== Saccharomyces cerevisiae Protein PNS1 (PNS1) [Q12412] ==

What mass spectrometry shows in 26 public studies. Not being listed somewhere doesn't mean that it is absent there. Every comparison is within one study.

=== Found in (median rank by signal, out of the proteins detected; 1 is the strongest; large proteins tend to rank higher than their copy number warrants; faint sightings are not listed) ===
  cultured cells — no. 1700 of 3400 (18 studies, middle half 1100 to 1900)

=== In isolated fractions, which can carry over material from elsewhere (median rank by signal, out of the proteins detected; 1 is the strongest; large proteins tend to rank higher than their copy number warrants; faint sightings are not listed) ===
  cultured cells, ER membranes, Rtn1 immunoisolation — no. 460 of 2300 (1 study)
  cultured cells, ER membranes, Elo3 immunoisolation — no. 500 of 2100 (1 study)
  cultured cells, vacuolar membrane — no. 610 of 2600 (1 study)

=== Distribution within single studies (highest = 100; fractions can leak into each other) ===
  fractions of cultured cells: ER membranes, Rtn1 immunoisolation 100, carbonate-washed membranes 93, crude membranes 44, whole 17

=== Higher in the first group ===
  wild-type Saccharomyces cerevisiae cells grown in SCD medium; tunicamycin (4 h) vs untreated: 1.9x (n=4)
  wild-type Saccharomyces cerevisiae cells grown in SCD medium; tunicamycin (4 h) vs untreated, in rpn4 deletion cells: 2.7x (n=4)
  Saccharomyces cerevisiae cells; 37 °C for 60 min vs 25 °C, wild type: 2.1x (n=3)
  Saccharomyces cerevisiae BY4741 cells; 2 h glycerol at 37°C vs glucose, wild type: 2.9x (n=4)
  whole cells of Saccharomyces cerevisiae strain BY4741; oleate vs glucose as carbon source: 3.3x (n=4)

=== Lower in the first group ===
  Saccharomyces cerevisiae anchor-away strain cells; Hsf1 depletion with Msn2/Msn4 deletion vs control strain, at 37 °C for 30 min: 4.3x (n=3)
  Saccharomyces cerevisiae anchor-away strain cells; Hsf1 depletion with Msn2/Msn4 deletion vs control strain, at 42 °C for 30 min: 2.8x (n=3)
  Saccharomyces cerevisiae BY4741 yeast cells; spe1 deletion vs wild type, both under 6 h nitrogen starvation: 1.6x (n=4)
  Saccharomyces cerevisiae W303-derived yeast cells; atg13 pho81 double deletion vs wild type, both under phosphate starvation: quantified only in WT phosphate-starved (n=3)
  Saccharomyces cerevisiae W303-derived yeast cells; atg13 deletion vs wild type, both under nitrogen starvation: 2.4x (n=3)
  Saccharomyces cerevisiae W303-derived yeast cells; atg13 pho81 double deletion vs wild type, both under nitrogen starvation: 2.9x (n=3)
  clarified lysate of Saccharomyces cerevisiae BY4742 cells from log-phase culture; desiccated and rehydrated soluble fraction vs total lysate: quantified only in total lysate (n=3)

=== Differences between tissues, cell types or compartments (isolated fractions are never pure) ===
  Saccharomyces cerevisiae cells expressing Elo3 bait grown in SCD complete medium; Elo3-isolated ER membranes vs whole cell lysate: 13x higher (n=3)
  Saccharomyces cerevisiae cells expressing Rtn1 bait grown in SCD complete medium; Rtn1-isolated ER membranes vs whole cell lysate: 14x higher (n=3)

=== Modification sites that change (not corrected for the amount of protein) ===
  S54 phosphorylation (Q12412): Saccharomyces cerevisiae wild-type cells grown in synthetic dextrose complete medium; nitrogen starvation vs exponential growth, wild type: 7.1x higher (n=6)
  S57 phosphorylation (Q12412): Saccharomyces cerevisiae cells grown in SD medium; 8 days of starvation vs exponential growth, both untreated: 3.3x lower (n=3)
  S57 phosphorylation (Q12412): Saccharomyces cerevisiae wild-type cells grown in synthetic dextrose complete medium; nitrogen starvation vs exponential growth, wild type: 8.4x higher (n=6)
  S63 phosphorylation (Q12412): Saccharomyces cerevisiae cells grown in SD medium; heat shock vs exponential growth, both untreated: quantified only in heat shock untreated (n=3)
  S63 phosphorylation (Q12412): Saccharomyces cerevisiae wild-type cells grown in synthetic dextrose complete medium; nitrogen starvation vs exponential growth, wild type: 1.6x higher (n=6)